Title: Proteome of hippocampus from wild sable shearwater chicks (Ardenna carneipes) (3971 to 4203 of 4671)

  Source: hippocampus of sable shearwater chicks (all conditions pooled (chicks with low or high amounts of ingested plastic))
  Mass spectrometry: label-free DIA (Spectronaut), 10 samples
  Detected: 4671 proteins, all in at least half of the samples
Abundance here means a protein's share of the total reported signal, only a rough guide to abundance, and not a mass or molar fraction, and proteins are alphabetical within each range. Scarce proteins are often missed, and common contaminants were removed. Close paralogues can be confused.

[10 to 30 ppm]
id	protein_name
KFV88905.1	RNA-binding protein 26, partial
KFV88979.1	Cyclin-dependent kinase 9, partial
KFV89177.1	Trafficking protein particle complex subunit 13, partial
KFV89206.1	Methionine aminopeptidase 1, partial
KFV89209.1	N-alpha-acetyltransferase 38, NatC auxiliary subunit, partial
KFV89457.1	Importin subunit alpha-3, partial
KFV89576.1	Copine-1, partial
KFV89583.1	hypothetical protein N327_07817, partial
KFV89614.1	Coilin, partial
KFV89795.1	Ubiquilin-1, partial
KFV90366.1	N-acetylgalactosamine-6-sulfatase
KFV90459.1	Peptidyl-prolyl cis-trans isomerase FKBP4, partial
KFV90982.1	Geranylgeranyl pyrophosphate synthase, partial
KFV91033.1	PDZ domain-containing protein 8, partial
KFV91241.1	Armadillo repeat-containing protein 6
KFV91489.1	Replication protein A 32 kDa subunit, partial
KFV91585.1	Pre-rRNA-processing protein TSR1, partial
KFV91869.1	Chondroitin sulfate proteoglycan 4, partial
KFV92149.1	UPF0444 transmembrane protein C12orf23, partial
KFV92198.1	Tissue factor, partial
KFV92338.1	NF-kappa-B inhibitor-interacting Ras-like 2, partial
KFV92904.1	FERM and PDZ domain-containing protein 4, partial
KFV93809.1	Kelch repeat and BTB domain-containing protein 3, partial
KFV93817.1	Zinc finger CCCH domain-containing protein 14, partial
KFV94085.1	CAP-Gly domain-containing linker protein 1, partial
KFV94589.1	Cytoskeleton-associated protein 4, partial
KFV94808.1	hypothetical protein N327_05475, partial
KFV95182.1	cAMP and cAMP-inhibited cGMP 3',5'-cyclic phosphodiesterase 10A, partial
KFV95205.1	Aldose 1-epimerase, partial
KFV95588.1	Sorting nexin-24, partial
KFV95769.1	Pogo transposable element with ZNF domain, partial
KFV95908.1	Ribonuclease inhibitor
KFV96557.1	SHC-transforming protein 3, partial
KFV96885.1	Tyrosine-protein phosphatase non-receptor type 9, partial
KFV97019.1	Pinin, partial
KFV97524.1	ADP-ribosyl cyclase 1, partial
KFV97532.1	Crooked neck-like 1, partial
KFV98019.1	E3 ubiquitin-protein ligase BRE1A
KFV98228.1	hypothetical protein N327_09847, partial
KFV98618.1	Alpha-tocopherol transfer protein-like
KFV98637.1	Membrane-associated guanylate kinase, WW and PDZ domain-containing protein 3, partial
KFV99238.1	Collagen alpha-1(IV) chain, partial
KFV99301.1	RAC-beta serine/threonine-protein kinase, partial
KFV99462.1	Lysophosphatidylcholine acyltransferase 2, partial
KFV99542.1	GRAM domain-containing protein 4, partial
KFW00189.1	Prestin, partial
KFW00674.1	Platelet-activating factor acetylhydrolase, partial
KFW01069.1	Protein FAM81A, partial
KFW01298.1	NADH dehydrogenase
KFW01545.1	Uridine diphosphate glucose pyrophosphatase, partial
KFW01573.1	Retinol-binding protein 4, partial
KFW01762.1	LanC-like 3, partial
KFW02029.1	Peptidyl-glycine alpha-amidating monooxygenase, partial
KFW02103.1	E3 ubiquitin-protein ligase ARIH1, partial
KFW02440.1	Pantothenate kinase 4, partial
KFW02741.1	Metabotropic glutamate receptor 4, partial
KFW03039.1	Mitochondrial import inner membrane translocase subunit Tim17-A, partial
KFW03819.1	Tyrosine-protein phosphatase non-receptor type 22
KFW04097.1	Stromal cell-derived factor 2-like 1, partial
KFW04584.1	Solute carrier family 22 member 5, partial
KFW04603.1	Sepiapterin reductase, partial
KFW04622.1	Serine/threonine-protein kinase 38
KFW06056.1	Putative methyltransferase, partial
KFW06411.1	Peroxisomal biogenesis factor 3, partial
KFW06593.1	CLIP-associating protein 1, partial
KFW07504.1	TNF receptor-associated factor 3, partial
KFW07506.1	Squalene synthase, partial
KFW07559.1	Choline transporter-like 5, partial
KFW07698.1	Collagen type IV alpha-3-binding protein, partial
KFW08002.1	Alanyl-tRNA editing protein Aarsd1, partial
KFW09357.1	Protein phosphatase 1L, partial
KFW09997.1	Exosome complex component RRP4, partial
KFW10001.1	Protein farnesyltransferase/geranylgeranyltransferase type-1 subunit alpha, partial
KFW10061.1	Cadherin-9, partial
KFW10203.1	Gamma-glutamylcyclotransferase, partial
KFW10288.1	Ubiquitin carboxyl-terminal hydrolase isozyme L3, partial
KFW11114.1	Storkhead-box protein 2, partial
KFW11630.1	putative ribonuclease ZC3H12B, partial
KFW11709.1	Sorting nexin-14, partial
KFW11814.1	hypothetical protein N327_01693, partial
KFW11937.1	GPI transamidase component PIG-S, partial
KFW12074.1	Phosphoethanolamine/phosphocholine phosphatase, partial
KFW12393.1	Splicing factor, arginine/serine-rich 15, partial
KFW12506.1	Alpha-1,3/1,6-mannosyltransferase ALG2, partial
KFW12560.1	Nuclear receptor coactivator 5, partial
XP_009570790.1	RUN and FYVE domain-containing protein 1
XP_009570930.1	sorting nexin-29-like, partial
XP_009571392.1	1-phosphatidylinositol 3-phosphate 5-kinase, partial
XP_009571414.1	ephrin type-B receptor 2-like, partial
XP_009571564.1	vacuolar protein sorting-associated protein 13D-like, partial
XP_009571567.1	ester hydrolase C11orf54 homolog isoform X1
XP_009571822.1	calumenin, partial
XP_009571893.1	A-kinase anchor protein 8-like, partial
XP_009572279.1	tumor suppressor p53-binding protein 1, partial
XP_009572351.1	echinoderm microtubule-associated protein-like 4
XP_009573050.1	neuropilin and tolloid-like protein 2
XP_009573307.1	nischarin
XP_009573345.1	protein FAM91A1, partial
XP_009574018.1	mothers against decapentaplegic homolog 5 isoform X1
XP_009574580.1	dedicator of cytokinesis protein 9-like, partial
XP_009574680.1	MAP7 domain-containing protein 2-like
XP_009575083.1	oxysterol-binding protein-related protein 11-like, partial
XP_009575577.1	baculoviral IAP repeat-containing protein 6-like, partial
XP_009575652.1	actin-binding LIM protein 1, partial
XP_009575713.1	inter-alpha-trypsin inhibitor heavy chain H5
XP_009576102.1	ATPase family AAA domain-containing protein 1-like, partial
XP_009576336.1	monocarboxylate transporter 2, partial
XP_009576950.1	TGF-beta-activated kinase 1 and MAP3K7-binding protein 3, partial
XP_009577005.1	NHL repeat-containing protein 2
XP_009577253.1	tyrosine-protein phosphatase non-receptor type 4-like, partial
XP_009577307.1	tumor necrosis factor alpha-induced protein 2-like
XP_009577647.1	segment polarity protein dishevelled homolog DVL-3, partial
XP_009577663.1	beta-arrestin-1-like, partial
XP_009577665.1	E3 ubiquitin/ISG15 ligase TRIM25
XP_009577869.1	protein TSSC1, partial
XP_009578340.1	LOW QUALITY PROTEIN: DIS3-like exonuclease 2 {ECO:0000255
XP_009578851.1	probable global transcription activator SNF2L2, partial
XP_009578859.1	protein EFR3 homolog A, partial
XP_009578922.1	inter-alpha-trypsin inhibitor heavy chain H2
XP_009579219.1	LOW QUALITY PROTEIN: hydroxyacid-oxoacid transhydrogenase, mitochondrial
XP_009579579.1	LOW QUALITY PROTEIN: transportin-3, partial
XP_009579880.1	LOW QUALITY PROTEIN: protein FAM13A-like, partial
XP_009580518.1	general transcription factor IIF subunit 2, partial
XP_009580717.1	epidermal growth factor receptor kinase substrate 8
XP_009580854.1	LOW QUALITY PROTEIN: nuclear pore complex protein Nup153-like
XP_009581078.1	KH domain-containing, RNA-binding, signal transduction-associated protein 3-like, partial
XP_009581112.1	probable E3 ubiquitin-protein ligase HERC1, partial
XP_009581310.1	RNMT-activating mini protein
XP_009581777.1	E3 ubiquitin-protein ligase UBR1-like, partial
XP_009581900.1	arf-GAP with coiled-coil, ANK repeat and PH domain-containing protein 3-like, partial
XP_009581974.1	voltage-gated potassium channel subunit beta-1
XP_009582067.1	epididymal secretory protein E1, partial
XP_009582095.1	complex III assembly factor LYRM7, partial
XP_009582344.1	lymphocyte-specific protein 1, partial
XP_009582894.1	LOW QUALITY PROTEIN: tRNA (uracil-5-)-methyltransferase homolog A, partial
XP_009583183.1	trimeric intracellular cation channel type A
XP_009583413.1	AN1-type zinc finger protein 2B, partial
XP_009583473.1	superkiller viralicidic activity 2-like 2, partial
XP_009583801.1	protein phosphatase 1 regulatory subunit 12B-like, partial
XP_009583864.1	zinc finger CCCH domain-containing protein 11A-like
XP_009583937.1	exportin-7-like, partial
XP_009584271.1	wiskott-Aldrich syndrome protein family member 3-like, partial
XP_009584418.1	LOW QUALITY PROTEIN: ubiquitin carboxyl-terminal hydrolase 19
XP_009584817.1	protein phosphatase 1 regulatory subunit 12B-like, partial
XP_009585095.1	TATA box-binding protein-like protein 1
XP_009586397.1	putative protein PTGES3L, partial

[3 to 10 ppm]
id	description
KFV89043.1	Ryanodine receptor 3, partial
KFV89247.1	Cyclin-dependent kinase 7, partial
KFV89263.1	Mitochondrial ubiquitin ligase activator of NFKB 1, partial
KFV89271.1	WW domain-binding protein 4, partial
KFV89272.1	Protein kinase C zeta type
KFV89462.1	Coiled-coil domain-containing protein 124, partial
KFV89746.1	ADP-ribosylation factor-like 9, partial
KFV90867.1	hypothetical protein N327_04445, partial
KFV90929.1	Sodium-dependent proline transporter, partial
KFV90972.1	NADH-cytochrome b5 reductase 2, partial
KFV92434.1	RAD50-interacting protein 1, partial
KFV92994.1	ADP-dependent glucokinase, partial
KFV93935.1	Protein LCHN, partial
KFV94144.1	Serine/threonine-protein kinase 38-like, partial
KFV94923.1	Calcipressin-3
KFV95037.1	Myeloid leukemia factor 2
KFV95074.1	Eukaryotic translation initiation factor 4E transporter
KFV95078.1	Gem-associated protein 5, partial
KFV95593.1	Abhydrolase domain-containing protein 3, partial
KFV95685.1	ADP-ribosylation factor GTPase-activating protein 3, partial
KFV96212.1	60S ribosomal protein L36a, partial
KFV97399.1	hypothetical protein N327_03388
KFV97609.1	Protein polybromo-1, partial
KFV97660.1	Serine/threonine-protein phosphatase 6 regulatory subunit 3
KFV97730.1	Complement component C9, partial
KFV98912.1	Kalirin, partial
KFW00685.1	Collagen alpha-1(XII) chain, partial
KFW01166.1	Ephrin type-A receptor 7, partial
KFW01285.1	Teneurin-2, partial
KFW01746.1	GRB2-associated-binding protein 1, partial
KFW02035.1	Ribosome production factor 2, partial
KFW02068.1	DNA-binding protein SATB1, partial
KFW02722.1	Merlin, partial
KFW03806.1	Glyoxylate reductase/hydroxypyruvate reductase, partial
KFW04196.1	Testis-expressed sequence 2 protein
KFW05506.1	Non-histone chromosomal protein HMG-14A, partial
KFW06667.1	Myotubularin-related protein 8, partial
KFW07058.1	Protein zer-1, partial
KFW07584.1	Nuclear pore complex protein Nup107, partial
KFW07935.1	Malcavernin, partial
KFW08348.1	Phosphatase and actin regulator 4, partial
KFW08455.1	Sentrin-specific protease 8
KFW08749.1	Tripartite motif-containing protein 47, partial
KFW09116.1	Metal transporter CNNM1, partial
KFW09682.1	PHD finger protein 3, partial
KFW10025.1	CCR4-NOT transcription complex subunit 4, partial
KFW10075.1	U6 snRNA-associated Sm-like LSm7, partial
KFW11229.1	Cadherin-6, partial
KFW11867.1	Neuronal tyrosine-phosphorylated phosphoinositide-3-kinase adapter 2, partial
KFW12018.1	Cytochrome c oxidase assembly factor 6, partial
XP_009570495.1	LOW QUALITY PROTEIN: phosphatidylinositol 3-kinase regulatory subunit beta, partial
XP_009570501.1	basigin, partial
XP_009571198.1	RNA-binding protein 25, partial
XP_009571283.1	serine/threonine-protein phosphatase 6 regulatory ankyrin repeat subunit B
XP_009572228.1	heterogeneous nuclear ribonucleoprotein L-like
XP_009572860.1	G-protein coupled receptor family C group 5 member B
XP_009573382.1	beta-glucuronidase, partial
XP_009574702.1	LOW QUALITY PROTEIN: lipoyltransferase 1, mitochondrial
XP_009575162.1	metabotropic glutamate receptor 7-like
XP_009575165.1	motile sperm domain-containing protein 2
XP_009575232.1	E3 ubiquitin-protein ligase MIB2 isoform X1
XP_009575431.1	mitochondrial import inner membrane translocase subunit Tim22, partial
XP_009576551.1	delta and Notch-like epidermal growth factor-related receptor
XP_009577007.1	DNA topoisomerase 2-beta-like, partial
XP_009577638.1	LOW QUALITY PROTEIN: FK506-binding protein 15, partial
XP_009578383.1	mitochondrial import inner membrane translocase subunit Tim23
XP_009578786.1	ectonucleotide pyrophosphatase/phosphodiesterase family member 2-like, partial
XP_009579033.1	mitogen-activated protein kinase kinase kinase 7, partial
XP_009579245.1	UHRF1-binding protein 1, partial
XP_009579302.1	macrophage erythroblast attacher isoform X1
XP_009579374.1	survival of motor neuron-related-splicing factor 30-like
XP_009579423.1	CWF19-like protein 1, partial
XP_009580662.1	synaptosomal-associated protein 25 isoform X2
XP_009581123.1	GDNF family receptor alpha-4
XP_009581384.1	laminin subunit alpha-4-like, partial
XP_009582519.1	serine/threonine-protein phosphatase CPPED1-like, partial
XP_009582568.1	eukaryotic translation initiation factor 4B-like, partial
XP_009582575.1	ribosomal biogenesis protein LAS1L-like, partial
XP_009583140.1	immunoglobulin superfamily containing leucine-rich repeat protein 2, partial
XP_009583476.1	trafficking protein particle complex subunit 11-like, partial
XP_009583595.1	rapamycin-insensitive companion of mTOR, partial
XP_009584713.1	dystrophin-like, partial
XP_009584920.1	nuclear pore complex protein Nup214, partial
XP_009585148.1	LOW QUALITY PROTEIN: testis-expressed sequence 10 protein
XP_009585331.1	ephrin type-B receptor 1-like, partial
XP_009585603.1	transcriptional repressor NF-X1-like, partial
XP_009586341.1	mitogen-activated protein kinase kinase kinase 4-like, partial